## Proteome of metastatic sublines of a human lung adenocarcinoma cell line recovered from mice [1-403 of 5642]

Luciferase-expressing human lung adenocarcinoma cells were grown as tumours in mouse lungs. Circulating tumour cells were isolated from these mice, cultured, and injected into the heart to seed metastases in organs such as liver, brain and bone. Cell lines re-derived from this process were profiled by label-free data-independent acquisition proteomics, and the sublines are pooled here to give a general picture of their protein content.

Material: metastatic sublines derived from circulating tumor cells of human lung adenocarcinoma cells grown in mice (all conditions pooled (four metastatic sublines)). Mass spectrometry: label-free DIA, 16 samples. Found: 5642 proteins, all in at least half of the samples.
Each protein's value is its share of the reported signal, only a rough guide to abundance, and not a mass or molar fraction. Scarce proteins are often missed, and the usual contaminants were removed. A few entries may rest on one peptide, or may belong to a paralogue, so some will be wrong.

* KRT8 Keratin, type II cytoskeletal 8; 5.5%
* KRT18 Keratin, type I cytoskeletal 18; 4%
* H4C1 Histone H4; 2.7%
* KRT7 Keratin, type II cytoskeletal 7; 2.3%
* HSPA5 Endoplasmic reticulum chaperone BiP; 1.9%
* HSPD1 60 kDa heat shock protein, mitochondrial; 1.5%
* VIM Vimentin; 1.5%
* HSP90B1 Endoplasmin; 1.4%
* HSPE1 10 kDa heat shock protein, mitochondrial; 1.3%
* ALDH1A1 Aldehyde dehydrogenase 1A1; 1.2%
* ATP5F1B ATP synthase F(1) complex subunit beta, mitochondrial; 1.1%
* AHNAK Neuroblast differentiation-associated protein AHNAK; 1.1%
* PDIA3 Protein disulfide-isomerase A3; 1.1%
* FLNA Filamin-A; 0.98%
* HSPA9 Stress-70 protein, mitochondrial; 0.89%
* P4HB Protein disulfide-isomerase; 0.87%
* ANXA1 Annexin A1; 0.69%
* NCL Nucleolin; 0.6%
* PFN1 Profilin-1; 0.59%
* EEF2 Elongation factor 2; 0.58%
* TRAP1 Heat shock protein 75 kDa, mitochondrial; 0.54%
* PDIA4 Protein disulfide-isomerase A4; 0.53%
* PDIA6 Protein disulfide-isomerase A6; 0.5%
* RACK1 Small ribosomal subunit protein RACK1; 0.46%
* GAPDH Glyceraldehyde-3-phosphate dehydrogenase; 0.46%
* ENO1 Alpha-enolase; 0.44%
* MIF Macrophage migration inhibitory factor; 0.44%
* LMNB1 Lamin-B1; 0.41%
* PCNA Proliferating cell nuclear antigen; 0.4%
* RPS3A Small ribosomal subunit protein eS1; 0.4%
* AKR1B10 Aldo-keto reductase family 1 member B10; 0.39%
* KRT19 Keratin, type I cytoskeletal 19; 0.39%
* VCP Transitional endoplasmic reticulum ATPase; 0.38%
* LRPPRC Leucine-rich PPR motif-containing protein, mitochondrial; 0.38%
* RAN GTP-binding nuclear protein Ran; 0.38%
* PPIB Peptidyl-prolyl cis-trans isomerase B; 0.37%
* HSP90AB1 Heat shock protein HSP 90-beta; 0.37%
* SRSF3 Serine/arginine-rich splicing factor 3; 0.36%
* TUFM Elongation factor Tu, mitochondrial; 0.35%
* PRDX1 Peroxiredoxin-1; 0.35%
* DHX9 ATP-dependent RNA helicase A; 0.32%
* LDHB L-lactate dehydrogenase B chain; 0.32%
* CALR Calreticulin; 0.31%
* CLTC Clathrin heavy chain 1; 0.31%
* HSP90AA1 Heat shock protein HSP 90-alpha; 0.31%
* TPI1 Triosephosphate isomerase; 0.29%
* KHSRP Far upstream element-binding protein 2; 0.28%
* CFL1 Cofilin-1; 0.28%
* PTBP1 Polypyrimidine tract-binding protein 1; 0.27%
* FASN Fatty acid synthase; 0.26%
* YWHAZ 14-3-3 protein zeta/delta; 0.26%
* RPL30 Large ribosomal subunit protein eL30; 0.25%
* DHX15 ATP-dependent RNA helicase DHX15; 0.25%
* RPS25 Small ribosomal subunit protein eS25; 0.24%
* PRKCSH Glucosidase 2 subunit beta; 0.24%
* PRDX3 Thioredoxin-dependent peroxide reductase, mitochondrial; 0.24%
* TUBB Tubulin beta chain; 0.23%
* VDAC1 Non-selective voltage-gated ion channel VDAC1; 0.23%
* TMSB10 Thymosin beta-10; 0.22%
* TOP1 DNA topoisomerase 1; 0.22%
* PSMD7 26S proteasome non-ATPase regulatory subunit 7; 0.22%
* HADHA Trifunctional enzyme subunit alpha, mitochondrial; 0.22%
* RPS18 Small ribosomal subunit protein uS13; 0.22%
* SND1 Staphylococcal nuclease domain-containing protein 1; 0.22%
* TCP1 T-complex protein 1 subunit alpha; 0.22%
* RPL4 Large ribosomal subunit protein uL4; 0.22%
* SERPINH1 Serpin H1; 0.21%
* RPS14 Small ribosomal subunit protein uS11; 0.21%
* PGD 6-phosphogluconate dehydrogenase, decarboxylating; 0.21%
* RPS20 Small ribosomal subunit protein uS10; 0.2%
* CTSD Cathepsin D; 0.2%
* HNRNPH1 Heterogeneous nuclear ribonucleoprotein H; 0.2%
* LMNB2 Lamin-B2; 0.2%
* PCBP1 Poly(rC)-binding protein 1; 0.2%
* TMSB4X Thymosin beta-4; 0.19%
* PARP1 Poly [ADP-ribose] polymerase 1; 0.19%
* CS Citrate synthase, mitochondrial; 0.19%
* XRCC5 X-ray repair cross-complementing protein 5; 0.19%
* PHB1 Prohibitin 1; 0.18%
* RPLP2 Large ribosomal subunit protein P2; 0.18%
* SF3B2 Splicing factor 3B subunit 2; 0.18%
* RPL22 Large ribosomal subunit protein eL22; 0.18%
* RPL12 Large ribosomal subunit protein uL11; 0.18%
* RPS2 Small ribosomal subunit protein uS5; 0.17%
* SSRP1 FACT complex subunit SSRP1; 0.17%
* HADHB Trifunctional enzyme subunit beta, mitochondrial; 0.17%
* LGALS1 Galectin-1; 0.17%
* ATP5PO ATP synthase peripheral stalk subunit OSCP, mitochondrial; 0.17%
* YWHAG 14-3-3 protein gamma; 0.17%
* RPS6 Small ribosomal subunit protein eS6; 0.17%
* SUPT16H FACT complex subunit SPT16; 0.17%
* PRPF19 Pre-mRNA-processing factor 19; 0.17%
* SNRPD3 Small nuclear ribonucleoprotein Sm D3; 0.17%
* ERP29 Endoplasmic reticulum resident protein 29; 0.16%
* RPL23 Large ribosomal subunit protein uL14; 0.16%
* RPS8 Small ribosomal subunit protein eS8; 0.16%
* MCM6 DNA replication licensing factor MCM6; 0.16%
* DYNC1H1 Cytoplasmic dynein 1 heavy chain 1; 0.16%
* PGK1 Phosphoglycerate kinase 1; 0.16%
* RCC2 Protein RCC2; 0.16%
* RPS19 Small ribosomal subunit protein eS19; 0.16%
* RPLP1 Large ribosomal subunit protein P1; 0.16%
* EPRS1 Bifunctional glutamate/proline--tRNA ligase; 0.15%
* MCM5 DNA replication licensing factor MCM5; 0.15%
* RPN1 Dolichyl-diphosphooligosaccharide--protein glycosyltransferase subunit 1; 0.15%
* MTHFD1 C-1-tetrahydrofolate synthase, cytoplasmic; 0.15%
* NQO1 NAD(P)H dehydrogenase [quinone] 1; 0.15%
* MDH2 Malate dehydrogenase, mitochondrial; 0.14%
* EIF4A3 Eukaryotic initiation factor 4A-III; 0.14%
* SLC25A5 ADP/ATP translocase 2; 0.14%
* RPL7 Large ribosomal subunit protein uL30; 0.14%
* RPS21 Small ribosomal subunit protein eS21; 0.14%
* HSPB1 Heat shock protein beta-1; 0.14%
* AKR1B1 Aldo-keto reductase family 1 member B1; 0.14%
* CLIC1 Chloride intracellular channel protein 1; 0.14%
* RPS11 Small ribosomal subunit protein uS17; 0.14%
* PSMA1 Proteasome subunit alpha type-1; 0.14%
* MCM4 DNA replication licensing factor MCM4; 0.13%
* SLC25A3 Solute carrier family 25 member 3; 0.13%
* SFPQ Splicing factor, proline- and glutamine-rich; 0.13%
* HNRNPA2B1 Heterogeneous nuclear ribonucleoproteins A2/B1; 0.13%
* RPS16 Small ribosomal subunit protein uS9; 0.13%
* RPS12 Small ribosomal subunit protein eS12; 0.13%
* MSN Moesin; 0.13%
* HSPA2 Heat shock-related 70 kDa protein 2; 0.13%
* EZR Ezrin; 0.13%
* PSAP Prosaposin; 0.13%
* EIF2S1 Eukaryotic translation initiation factor 2 subunit 1; 0.12%
* SRRM2 Serine/arginine repetitive matrix protein 2; 0.12%
* GTF2I General transcription factor II-I; 0.12%
* MCM2 DNA replication licensing factor MCM2; 0.12%
* ILF2 Interleukin enhancer-binding factor 2; 0.12%
* COX5A Cytochrome c oxidase subunit 5A, mitochondrial; 0.12%
* ALDOA Fructose-bisphosphate aldolase A; 0.12%
* FBL rRNA 2'-O-methyltransferase fibrillarin; 0.12%
* HMGB3 High mobility group protein B3; 0.12%
* SMC1A Structural maintenance of chromosomes protein 1A; 0.12%
* VCL Vinculin; 0.12%
* CKAP4 Cytoskeleton-associated protein 4; 0.12%
* RPL5 Large ribosomal subunit protein uL18; 0.12%
* S100A11 Protein S100-A11; 0.12%
* HNRNPA3 Heterogeneous nuclear ribonucleoprotein A3; 0.12%
* HNRNPUL2 Heterogeneous nuclear ribonucleoprotein U-like protein 2; 0.12%
* RBM14 RNA-binding protein 14; 0.12%
* RPS5 Small ribosomal subunit protein uS7; 0.12%
* ALYREF THO complex subunit 4; 0.12%
* MATR3 Matrin-3; 0.12%
* PAICS Bifunctional phosphoribosylaminoimidazole carboxylase/phosphoribosylaminoimidazole succinocarboxamide synthetase; 0.12%
* RPL8 Large ribosomal subunit protein uL2; 0.12%
* HSPA8 Heat shock cognate 71 kDa protein; 0.11%
* RPS7 Small ribosomal subunit protein eS7; 0.11%
* YWHAQ 14-3-3 protein theta; 0.11%
* COX5B Cytochrome c oxidase subunit 5B, mitochondrial; 0.11%
* NOP56 Nucleolar protein 56; 0.11%
* MYH9 Myosin-9; 0.11%
* SNU13 NHP2-like protein 1; 0.11%
* RPL6 Large ribosomal subunit protein eL6; 0.11%
* HSPA4 Heat shock 70 kDa protein 4; 0.11%
* RAB7A Ras-related protein Rab-7a; 0.11%
* RPL10A Large ribosomal subunit protein uL1; 0.11%
* CORO1C Coronin-1C; 0.11%
* RPS15A Small ribosomal subunit protein uS8; 0.11%
* RPS13 Small ribosomal subunit protein uS15; 0.1%
* PRPF8 Pre-mRNA-processing-splicing factor 8; 0.1%
* SMC3 Structural maintenance of chromosomes protein 3; 0.1%
* DDX46 Probable ATP-dependent RNA helicase DDX46; 0.1%
* RTCB RNA-splicing ligase RtcB homolog; 0.1%
* TOP2A DNA topoisomerase 2-alpha; 0.099%
* RPL35A Large ribosomal subunit protein eL33; 0.099%
* ACO2 Aconitate hydratase, mitochondrial; 0.097%
* PARK7 Parkinson disease protein 7; 0.096%
* SRSF9 Serine/arginine-rich splicing factor 9; 0.096%
* FSCN1 Fascin; 0.096%
* EPPK1 Epiplakin; 0.095%
* COX6B1 Cytochrome c oxidase subunit 6B1; 0.095%
* NOP58 Nucleolar protein 58; 0.094%
* RPL27 Large ribosomal subunit protein eL27; 0.094%
* PSMC3 26S proteasome regulatory subunit 6A; 0.093%
* TFRC Transferrin receptor protein 1; 0.093%
* RPS4X Small ribosomal subunit protein eS4, X isoform; 0.093%
* RPS9 Small ribosomal subunit protein uS4; 0.092%
* SSBP1 Single-stranded DNA-binding protein, mitochondrial; 0.092%
* PSMC6 26S proteasome regulatory subunit 10B; 0.09%
* PGM1 Phosphoglucomutase-1; 0.089%
* RPL10 Large ribosomal subunit protein uL16; 0.089%
* PGAM1 Phosphoglycerate mutase 1; 0.088%
* RALY RNA-binding protein Raly; 0.088%
* SFXN1 Sideroflexin-1; 0.088%
* PRDX6 Peroxiredoxin-6; 0.088%
* RPS17 Small ribosomal subunit protein eS17; 0.087%
* SRSF6 Serine/arginine-rich splicing factor 6; 0.087%
* PHB2 Prohibitin-2; 0.087%
* CTSB Cathepsin B; 0.086%
* ACTA1 Actin, alpha skeletal muscle; 0.086%
* H1-5 Histone H1.5; 0.085%
* ANXA3 Annexin A3; 0.085%
* YWHAE 14-3-3 protein epsilon; 0.085%
* DECR1 2,4-dienoyl-CoA reductase [(3E)-enoyl-CoA-producing], mitochondrial; 0.085%
* EEF1B2 Elongation factor 1-beta; 0.085%
* PPM1G Protein phosphatase 1G; 0.084%
* ALDH18A1 Delta-1-pyrroline-5-carboxylate synthase; 0.083%
* FKBP4 Peptidyl-prolyl cis-trans isomerase FKBP4; 0.083%
* RPL3 Large ribosomal subunit protein uL3; 0.083%
* TPR Nucleoprotein TPR; 0.083%
* TOMM70 Mitochondrial import receptor subunit TOM70; 0.082%
* UCHL1 Ubiquitin carboxyl-terminal hydrolase isozyme L1; 0.081%
* ECH1 Delta(3,5)-Delta(2,4)-dienoyl-CoA isomerase, mitochondrial; 0.081%
* SUCLG1 Succinate--CoA ligase [ADP/GDP-forming] subunit alpha, mitochondrial; 0.081%
* JUP Junction plakoglobin; 0.081%
* TUBB4B Tubulin beta-4B chain; 0.08%
* OAT Ornithine aminotransferase, mitochondrial; 0.08%
* G6PD Glucose-6-phosphate 1-dehydrogenase; 0.08%
* SF3B1 Splicing factor 3B subunit 1; 0.08%
* AHCY Adenosylhomocysteinase; 0.08%
* PTMA Prothymosin alpha; 0.079%
* H2BC20P/H2BC19P Putative histone H2B type 2-C; 0.079%
* PPP2R1A Serine/threonine-protein phosphatase 2A 65 kDa regulatory subunit A alpha isoform; 0.079%
* KPNA2 Importin subunit alpha-1; 0.079%
* HNRNPF Heterogeneous nuclear ribonucleoprotein F; 0.079%
* PHGDH D-3-phosphoglycerate dehydrogenase; 0.079%
* RPS28 Small ribosomal subunit protein eS28; 0.078%
* MACROH2A1 Core histone macro-H2A.1; 0.078%
* CDC5L Cell division cycle 5-like protein; 0.078%
* CYC1 Cytochrome c1, heme protein, mitochondrial; 0.077%
* RPL27A Large ribosomal subunit protein uL15; 0.077%
* EIF6 Eukaryotic translation initiation factor 6; 0.077%
* ERO1A ERO1-like protein alpha; 0.076%
* APEX1 DNA repair nuclease/redox regulator APEX1; 0.076%
* UPF2 Regulator of nonsense transcripts 2; 0.075%
* CKB Creatine kinase B-type; 0.075%
* KPNB1 Importin subunit beta-1; 0.075%
* SF3B3 Splicing factor 3B subunit 3; 0.074%
* THRAP3 Thyroid hormone receptor-associated protein 3; 0.074%
* SNRPE Small nuclear ribonucleoprotein E; 0.074%
* PSMD11 26S proteasome non-ATPase regulatory subunit 11; 0.074%
* RPL14 Large ribosomal subunit protein eL14; 0.073%
* MRPL12 Large ribosomal subunit protein bL12m; 0.073%
* LRRC59 Leucine-rich repeat-containing protein 59; 0.073%
* MYL6 Myosin light polypeptide 6; 0.072%
* DDX39B Spliceosome RNA helicase DDX39B; 0.072%
* DDX27 Probable ATP-dependent RNA helicase DDX27; 0.072%
* CALM1/CALM2/CALM3 Calmodulin-1; 0.072%
* PSMA3 Proteasome subunit alpha type-3; 0.072%
* PSMB2 Proteasome subunit beta type-2; 0.072%
* EIF3B Eukaryotic translation initiation factor 3 subunit B; 0.072%
* RPL23A Large ribosomal subunit protein uL23; 0.072%
* CAD Multifunctional protein CAD; 0.071%
* SLIRP SRA stem-loop-interacting RNA-binding protein, mitochondrial; 0.071%
* BCAP31 B-cell receptor-associated protein 31; 0.071%
* RPL7A Large ribosomal subunit protein eL8; 0.071%
* SNRPA1 U2 small nuclear ribonucleoprotein A'; 0.069%
* DDX10 Probable ATP-dependent RNA helicase DDX10; 0.069%
* POR NADPH--cytochrome P450 reductase; 0.068%
* EEF1G Elongation factor 1-gamma; 0.067%
* DDX23 Probable ATP-dependent RNA helicase DDX23; 0.067%
* VARS1 Valine--tRNA ligase; 0.066%
* AGR2 Anterior gradient protein 2 homolog; 0.066%
* DDB1 DNA damage-binding protein 1; 0.066%
* ACTBL2 Beta-actin-like protein 2; 0.066%
* MRTO4 mRNA turnover protein 4 homolog; 0.065%
* CTNNB1 Catenin beta-1; 0.065%
* TPM4 Tropomyosin alpha-4 chain; 0.065%
* PNPT1 Polyribonucleotide nucleotidyltransferase 1, mitochondrial; 0.065%
* IMPDH2 Inosine-5'-monophosphate dehydrogenase 2; 0.065%
* ANP32A Acidic leucine-rich nuclear phosphoprotein 32 family member A; 0.064%
* U2AF2 Splicing factor U2AF 65 kDa subunit; 0.064%
* RPL36 Large ribosomal subunit protein eL36; 0.064%
* ERH Enhancer of rudimentary homolog; 0.064%
* NUDT21 Cleavage and polyadenylation specificity factor subunit 5; 0.064%
* SARNP SAP domain-containing ribonucleoprotein; 0.063%
* iRT; 0.063%
* SNW1 SNW domain-containing protein 1; 0.063%
* GLO1 Lactoylglutathione lyase; 0.062%
* IARS1 Isoleucine--tRNA ligase, cytoplasmic; 0.062%
* GPI Glucose-6-phosphate isomerase; 0.061%
* G3BP1 Ras GTPase-activating protein-binding protein 1; 0.061%
* SNRPD2 Small nuclear ribonucleoprotein Sm D2; 0.061%
* ACTR3 Actin-related protein 3; 0.061%
* DLAT Dihydrolipoyllysine-residue acetyltransferase component of pyruvate dehydrogenase complex, mitochondrial; 0.06%
* SQOR Sulfide:quinone oxidoreductase, mitochondrial; 0.059%
* S100A6 Protein S100-A6; 0.059%
* RPS24 Small ribosomal subunit protein eS24; 0.058%
* RNH1 Ribonuclease inhibitor; 0.058%
* SNRPF Small nuclear ribonucleoprotein F; 0.058%
* CAPZA1 F-actin-capping protein subunit alpha-1; 0.058%
* MANF Mesencephalic astrocyte-derived neurotrophic factor; 0.058%
* RANBP1 Ran-specific GTPase-activating protein; 0.057%
* LAMB3 Laminin subunit beta-3; 0.057%
* RPL21 Large ribosomal subunit protein eL21; 0.057%
* IQGAP1 Ras GTPase-activating-like protein IQGAP1; 0.057%
* ACAT1 Acetyl-CoA acetyltransferase, mitochondrial; 0.056%
* RUVBL2 RuvB-like 2; 0.056%
* MVP Major vault protein; 0.056%
* DDX18 ATP-dependent RNA helicase DDX18; 0.055%
* GNL3 Guanine nucleotide-binding protein-like 3; 0.055%
* ECI1 Enoyl-CoA delta isomerase 1, mitochondrial; 0.055%
* EIF2S2 Eukaryotic translation initiation factor 2 subunit 2; 0.055%
* UGGT1 UDP-glucose:glycoprotein glucosyltransferase 1; 0.055%
* SRP14 Signal recognition particle 14 kDa protein; 0.054%
* LEMD3 Inner nuclear membrane protein Man1; 0.054%
* H1-4 Histone H1.4; 0.054%
* SF3A3 Splicing factor 3A subunit 3; 0.054%
* EIF3F Eukaryotic translation initiation factor 3 subunit F; 0.054%
* MYL12B/MYL12A Myosin regulatory light chain 12B; 0.053%
* H1-2 Histone H1.2; 0.053%
* PLOD3 Multifunctional procollagen lysine hydroxylase and glycosyltransferase LH3; 0.053%
* FAU Ubiquitin-like FUBI-ribosomal protein eS30 fusion protein; 0.053%
* CHD4 Chromodomain-helicase-DNA-binding protein 4; 0.052%
* COPA Coatomer subunit alpha; 0.052%
* RPS15 Small ribosomal subunit protein uS19; 0.052%
* HDGF Hepatoma-derived growth factor; 0.052%
* TIMM13 Mitochondrial import inner membrane translocase subunit Tim13; 0.052%
* PSMA2 Proteasome subunit alpha type-2; 0.052%
* FKBP10 Peptidyl-prolyl cis-trans isomerase FKBP10; 0.052%
* PSMA5 Proteasome subunit alpha type-5; 0.051%
* ACTN4 Alpha-actinin-4; 0.051%
* RPL9 Large ribosomal subunit protein uL6; 0.051%
* FKBP1A Peptidyl-prolyl cis-trans isomerase FKBP1A; 0.051%
* NIPSNAP1 Protein NipSnap homolog 1; 0.051%
* EBNA1BP2 Probable rRNA-processing protein EBP2; 0.05%
* SNRNP200 U5 small nuclear ribonucleoprotein 200 kDa helicase; 0.05%
* TARDBP TAR DNA-binding protein 43; 0.05%
* SMARCA5 SWI/SNF-related matrix-associated actin-dependent regulator of chromatin subfamily A member 5; 0.05%
* MYBBP1A Myb-binding protein 1A; 0.049%
* FUBP3 Far upstream element-binding protein 3; 0.049%
* PRPF4 U4/U6 small nuclear ribonucleoprotein Prp4; 0.049%
* RPS23 Small ribosomal subunit protein uS12; 0.049%
* IARS2 Isoleucine--tRNA ligase, mitochondrial; 0.049%
* HYOU1 Hypoxia up-regulated protein 1; 0.049%
* SAFB Scaffold attachment factor B1; 0.049%
* PSMB6 Proteasome subunit beta type-6; 0.048%
* SSB Lupus La protein; 0.048%
* DSTN Destrin; 0.048%
* UQCRC2 Cytochrome b-c1 complex subunit 2, mitochondrial; 0.048%
* PSMA4 Proteasome subunit alpha type-4; 0.048%
* MAPRE1 Microtubule-associated protein RP/EB family member 1; 0.048%
* ATP5ME ATP synthase F(0) complex subunit e, mitochondrial; 0.048%
* HNRNPA0 Heterogeneous nuclear ribonucleoprotein A0; 0.048%
* ARPC2 Actin-related protein 2/3 complex subunit 2; 0.047%
* RANGAP1 Ran GTPase-activating protein 1; 0.047%
* LRRC47 Leucine-rich repeat-containing protein 47; 0.047%
* CSTF2 Cleavage stimulation factor subunit 2; 0.047%
* PPA1 Inorganic pyrophosphatase; 0.047%
* FABP5 Fatty acid-binding protein 5; 0.047%
* UQCRC1 Cytochrome b-c1 complex subunit 1, mitochondrial; 0.047%
* H2AC21 Histone H2A type 2-B; 0.046%
* ATP5MG ATP synthase F(0) complex subunit g, mitochondrial; 0.046%
* PDCD11 Protein RRP5 homolog; 0.046%
* TIMM9 Mitochondrial import inner membrane translocase subunit Tim9; 0.046%
* SART1 U4/U6.U5 tri-snRNP-associated protein 1; 0.046%
* PNN Pinin; 0.046%
* GCN1 Stalled ribosome sensor GCN1; 0.045%
* TMPO Lamina-associated polypeptide 2, isoform alpha; 0.045%
* COX4I1 Cytochrome c oxidase subunit 4 isoform 1, mitochondrial; 0.045%
* ANP32B Acidic leucine-rich nuclear phosphoprotein 32 family member B; 0.045%
* CPNE3 Copine-3; 0.045%
* PSME2 Proteasome activator complex subunit 2; 0.045%
* RPL11 Large ribosomal subunit protein uL5; 0.045%
* LGALS3 Galectin-3; 0.045%
* RRP9 U3 small nucleolar RNA-interacting protein 2; 0.045%
* EIF3E Eukaryotic translation initiation factor 3 subunit E; 0.045%
* CBX3 Chromobox protein homolog 3; 0.044%
* CAPRIN1 Caprin-1; 0.044%
* HNRNPH2 Heterogeneous nuclear ribonucleoprotein H2; 0.044%
* HSD17B10 3-hydroxyacyl-CoA dehydrogenase type-2; 0.044%
* PSMD14 26S proteasome non-ATPase regulatory subunit 14; 0.044%
* TBL3 Transducin beta-like protein 3; 0.044%
* RPL34 Large ribosomal subunit protein eL34; 0.044%
* CRABP2 Cellular retinoic acid-binding protein 2; 0.044%
* ATP6V1A V-type proton ATPase catalytic subunit A; 0.044%
* CTSC Dipeptidyl peptidase 1; 0.043%
* PYGB Glycogen phosphorylase, brain form; 0.043%
* RPL29 Large ribosomal subunit protein eL29; 0.043%
* NUDC Nuclear migration protein nudC; 0.043%
* PFAS Phosphoribosylformylglycinamidine synthase; 0.043%
* FTSJ3 pre-rRNA 2'-O-ribose RNA methyltransferase FTSJ3; 0.043%
* LSM3 U6 snRNA-associated Sm-like protein LSm3; 0.043%
* CCT4 T-complex protein 1 subunit delta; 0.043%
* RAE1 mRNA export factor RAE1; 0.043%
* GRPEL1 GrpE protein homolog 1, mitochondrial; 0.043%
* ARPC3 Actin-related protein 2/3 complex subunit 3; 0.043%
* TMOD3 Tropomodulin-3; 0.043%
* EIF3D Eukaryotic translation initiation factor 3 subunit D; 0.042%
* HMGB2 High mobility group protein B2; 0.042%
* DNAJC2 DnaJ homolog subfamily C member 2; 0.042%
* PNP Purine nucleoside phosphorylase; 0.042%
* DAZAP1 DAZ-associated protein 1; 0.042%
* RSL1D1 Ribosomal L1 domain-containing protein 1; 0.042%
* S100A4 Protein S100-A4; 0.042%
* RPL32 Large ribosomal subunit protein eL32; 0.042%
* EIF3I Eukaryotic translation initiation factor 3 subunit I; 0.042%
* IDH1 Isocitrate dehydrogenase [NADP] cytoplasmic; 0.042%
* RANBP2 E3 SUMO-protein ligase RanBP2; 0.042%
* PRDX4 Peroxiredoxin-4; 0.042%
* UPF1 Regulator of nonsense transcripts 1; 0.041%
* ERP44 Endoplasmic reticulum resident protein 44; 0.041%
* NAMPT Nicotinamide phosphoribosyltransferase; 0.041%
* SEPTIN7 Septin-7; 0.041%
* SUPT5H Transcription elongation factor SPT5; 0.041%
* COX6C Cytochrome c oxidase subunit 6C; 0.041%
* HSPA1L Heat shock 70 kDa protein 1-like; 0.041%
* U2SURP U2 snRNP-associated SURP motif-containing protein; 0.041%
* BCAS2 Pre-mRNA-splicing factor SPF27; 0.041%

The simple-epithelial keratins 8, 18, 7 and 19 rank near the top, as expected for adenocarcinoma cells, while vimentin is also abundant, so these cells carry both epithelial and mesenchymal intermediate filaments. ALDH1A1 and AKR1B10, a detoxifying reductase often highly expressed in lung adenocarcinoma, are unusually prominent. Values are each protein's share of the total measured intensity, not absolute amounts. The replicates are repeat measurements from only four sublines. Because sublines from different metastatic sites are combined, site-specific differences are averaged out.